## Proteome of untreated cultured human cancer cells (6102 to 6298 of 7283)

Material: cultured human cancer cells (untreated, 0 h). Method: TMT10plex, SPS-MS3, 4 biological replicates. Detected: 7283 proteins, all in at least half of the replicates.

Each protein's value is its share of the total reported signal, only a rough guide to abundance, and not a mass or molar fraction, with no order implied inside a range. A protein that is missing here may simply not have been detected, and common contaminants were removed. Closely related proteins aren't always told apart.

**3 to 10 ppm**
ABCC4 (ATP-binding cassette sub-family C member 4); ABCC5 (ATP-binding cassette sub-family C member 5); ACADS (Short-chain specific acyl-CoA dehydrogenase, mitochondrial); AGTPBP1 (Cytosolic carboxypeptidase 1); ALAS1 (5-aminolevulinate synthase, non-specific, mitochondrial); ALG11 (GDP-Man:Man(3)GlcNAc(2)-PP-Dol alpha-1,2-mannosyltransferase); AMER1 (APC membrane recruitment protein 1); ANGEL2 (Protein angel homolog 2); ANKRD13D (Ankyrin repeat domain-containing protein 13D); AP5Z1 (AP-5 complex subunit zeta-1); ARFRP1 (ADP-ribosylation factor-related protein 1); ARHGAP19 (Rho GTPase-activating protein 19); ARMH3 (Armadillo-like helical domain-containing protein 3); ASAP2 (Arf-GAP with SH3 domain, ANK repeat and PH domain-containing protein 2); ATP7A (Copper-transporting ATPase 1); ATXN7L3B (Ataxin-7-like protein 3B).
B3GLCT (Beta-1,3-glucosyltransferase); BCAM (Basal cell adhesion molecule); BCKDHB (2-oxoisovalerate dehydrogenase subunit beta, mitochondrial); BIN3 (Bridging integrator 3); BRCA2 (Breast cancer type 2 susceptibility protein); BTN2A1 (Butyrophilin subfamily 2 member A1); C11orf54 (Ester hydrolase C11orf54); C2CD2L (Phospholipid transfer protein C2CD2L); C4orf46 (Renal cancer differentiation gene 1 protein); CCNL1 (Cyclin-L1); CCPG1 (Cell cycle progression protein 1); CDT1 (DNA replication factor Cdt1); CENPS (Centromere protein S); CEP20 (Centrosomal protein 20); CERS1 (Ceramide synthase 1); CIAO2A (Cytosolic iron-sulfur assembly component 2A).
CLDND1 (Claudin domain-containing protein 1); CLEC16A (Protein CLEC16A); CLK1 (Dual specificity protein kinase CLK1); CLK2 (Dual specificity protein kinase CLK2); COL2A1 (Collagen alpha-1(II) chain); COPS7A (COP9 signalosome complex subunit 7a); CST3 (Cystatin-C); CT83 (Kita-kyushu lung cancer antigen 1); DCAF11 (DDB1- and CUL4-associated factor 11); DERPC (Decreased expression in renal and prostate cancer protein); DNAJC16 (DnaJ homolog subfamily C member 16); DUSP22 (Dual specificity protein phosphatase 22); DZIP1 (Cilium assembly protein DZIP1); E2F6 (Transcription factor E2F6); ELF1 (ETS-related transcription factor Elf-1); ENTR1 (Endosome-associated-trafficking regulator 1).
EYA3 (Protein phosphatase EYA3); FAAP100 (Fanconi anemia core complex-associated protein 100); FAM204A (Protein FAM204A); FAS (Tumor necrosis factor receptor superfamily member 6); FBXL12 (F-box/LRR-repeat protein 12); FBXO7 (F-box only protein 7); FHIP2A (FHF complex subunit HOOK interacting protein 2A); FKRP (Ribitol 5-phosphate transferase FKRP); FLCN (Folliculin); GATD1 (Glutamine amidotransferase-like class 1 domain-containing protein 1); GHDC (GH3 domain-containing protein); GLI3 (Transcriptional activator GLI3); GLIS2 (Zinc finger protein GLIS2); GNPDA2 (Glucosamine-6-phosphate deaminase 2); GPR180 (Integral membrane protein GPR180); GPRIN1 (G protein-regulated inducer of neurite outgrowth 1).
GRAMD4 (GRAM domain-containing protein 4); GTF2IRD1 (General transcription factor II-I repeat domain-containing protein 1); HACD2 (Very-long-chain (3R)-3-hydroxyacyl-CoA dehydratase 2); HECW2 (E3 ubiquitin-protein ligase HECW2); HELB (DNA helicase B); HOMER2 (Homer protein homolog 2); HOXC9 (Homeobox protein Hox-C9); HPCAL4 (Hippocalcin-like protein 4); ING3 (Inhibitor of growth protein 3); IRS1 (Insulin receptor substrate 1); ITGA6 (Integrin alpha-6); ITPKC (Inositol-trisphosphate 3-kinase C); JDP2 (Jun dimerization protein 2); KLHL9 (Kelch-like protein 9); KMT5B (Histone-lysine N-methyltransferase KMT5B); LHPP (Phospholysine phosphohistidine inorganic pyrophosphate phosphatase).
MAP9 (Microtubule-associated protein 9); MARCHF6 (E3 ubiquitin-protein ligase MARCHF6); MATK (Megakaryocyte-associated tyrosine-protein kinase); MCRIP2 (MAPK regulated corepressor interacting protein 2); MED9 (Mediator of RNA polymerase II transcription subunit 9); MEN1 (Menin); MICU3 (Calcium uptake protein 3, mitochondrial); MLLT11 (Protein AF1q); MOSPD2 (Motile sperm domain-containing protein 2); MRPS18C (Small ribosomal subunit protein bS18m); MTHFSD (Methenyltetrahydrofolate synthase domain-containing protein); MTMR14 (Phosphatidylinositol-3,5-bisphosphate 3-phosphatase MTMR14); MYOF (Myoferlin); NAA30 (N-alpha-acetyltransferase 30); NAV1 (Neuron navigator 1); NBEAL1 (Neurobeachin-like protein 1).
NEIL2 (Endonuclease 8-like 2); NET1 (Neuroepithelial cell-transforming gene 1 protein); NFKBIA (NF-kappa-B inhibitor alpha); NFKBIE (NF-kappa-B inhibitor epsilon); NFKBIL1 (NF-kappa-B inhibitor-like protein 1); NFYC (Nuclear transcription factor Y subunit gamma); NKIRAS1 (NF-kappa-B inhibitor-interacting Ras-like protein 1); NOCT (Nocturnin); NPHP3 (Nephrocystin-3); NPL (N-acetylneuraminate lyase); NTAN1 (Protein N-terminal asparagine amidohydrolase); NTAQ1 (Protein N-terminal glutamine amidohydrolase); ORAI1 (Calcium release-activated calcium channel protein 1); ORC1 (Origin recognition complex subunit 1); PAAF1 (Proteasomal ATPase-associated factor 1); PAN3 (PAN2-PAN3 deadenylation complex subunit PAN3).
PARD6G (Partitioning defective 6 homolog gamma); PCED1B (PC-esterase domain-containing protein 1B); PDK3 ([Pyruvate dehydrogenase (acetyl-transferring)] kinase isozyme 3, mitochondrial); PHACTR2 (Phosphatase and actin regulator 2); PLEKHA4 (Pleckstrin homology domain-containing family A member 4); PLIN5 (Perilipin-5); PNKD (Probable thioesterase PNKD); POLR3K (DNA-directed RNA polymerase III subunit RPC10); PRAF2 (PRA1 family protein 2); PSME4 (Proteasome activator complex subunit 4); PTOV1 (Prostate tumor-overexpressed gene 1 protein); PXK (PX domain-containing protein kinase-like protein); Q9UF83 (Uncharacterized protein DKFZp434B061); RABIF (Guanine nucleotide exchange factor MSS4); RBBP8 (DNA endonuclease RBBP8); RECQL4 (ATP-dependent DNA helicase Q4).
RETREG3 (Reticulophagy regulator 3); RGPD5 (RANBP2-like and GRIP domain-containing protein 5/6); RGS2 (Regulator of G-protein signaling 2); RIPOR1 (Rho family-interacting cell polarization regulator 1); RMI1 (RecQ-mediated genome instability protein 1); RNF126 (E3 ubiquitin-protein ligase RNF126); RNF167 (E3 ubiquitin-protein ligase RNF167); RRAGC/RRAGD (Ras-related GTP-binding protein C); RUSF1 (RUS family member 1); SCOC (Short coiled-coil protein); SETMAR (Histone-lysine N-methyltransferase SETMAR); SFXN4 (Sideroflexin-4); SGO2 (Shugoshin 2); SIAE (Sialate O-acetylesterase); SIMC1 (SUMO-interacting motif-containing protein 1); SLF1 (SMC5-SMC6 complex localization factor protein 1).
SNAPC1 (snRNA-activating protein complex subunit 1); SPIDR (DNA repair-scaffolding protein); STBD1 (Starch-binding domain-containing protein 1); STRA6 (Receptor for retinol uptake STRA6); SUGCT (Succinyl-CoA:glutarate CoA-transferase); SUPT3H (Transcription initiation protein SPT3 homolog); SVBP (Small vasohibin-binding protein); SYDE1 (Rho GTPase-activating protein SYDE1); TBC1D2B (TBC1 domain family member 2B); TCP11L1 (T-complex protein 11-like protein 1); TDRD12 (Putative ATP-dependent RNA helicase TDRD12); TDRD6 (Tudor domain-containing protein 6); TEDC1 (Tubulin epsilon and delta complex protein 1); TIAM1 (Rho guanine nucleotide exchange factor TIAM1); TM7SF3 (Transmembrane 7 superfamily member 3); TMED9 (Transmembrane emp24 domain-containing protein 9).
TMEM11 (Transmembrane protein 11, mitochondrial); TMEM165 (Putative divalent cation/proton antiporter TMEM165); TMEM185B/TMEM185A (Transmembrane protein 185B); TMEM230 (Transmembrane protein 230); TMEM33 (Transmembrane protein 33); TOGARAM1 (TOG array regulator of axonemal microtubules protein 1); TOMM40L (Mitochondrial import receptor subunit TOM40B); TOR3A (Torsin-3A); TPST1 (Protein-tyrosine sulfotransferase 1); TTI1 (TELO2-interacting protein 1 homolog); UBXN2B (UBX domain-containing protein 2B); UCK1 (Uridine-cytidine kinase 1); UNC13B (Protein unc-13 homolog B); UQCC2 (Ubiquinol-cytochrome c reductase complex assembly factor 2); URGCP (Up-regulator of cell proliferation); VAMP8 (Vesicle-associated membrane protein 8).
VGLL4 (Transcription cofactor vestigial-like protein 4); VPS72 (Vacuolar protein sorting-associated protein 72 homolog); VRK2 (Serine/threonine-protein kinase VRK2); WDR17 (WD repeat-containing protein 17); YAE1 (Protein YAE1 homolog); YAF2 (YY1-associated factor 2); ZBTB33 (Transcriptional regulator Kaiso); ZBTB48 (Zinc finger and BTB domain-containing protein 48); ZCCHC7 (Zinc finger CCHC domain-containing protein 7); ZFYVE27 (Protrudin); ZNF282 (Zinc finger protein 282); ZNF331 (Zinc finger protein 331); ZNF337 (Zinc finger protein 337); ZNF410 (Zinc finger protein 410); ZNF624 (Zinc finger protein 624); ZNF71 (Endothelial zinc finger protein induced by tumor necrosis factor alpha).
ZNF777 (Zinc finger protein 777); ZNF837 (Zinc finger protein 837); ZNF888/ZNF468/ZNF28 (Zinc finger protein 888); ZNFX1 (NFX1-type zinc finger-containing protein 1); ZWILCH (Protein zwilch homolog).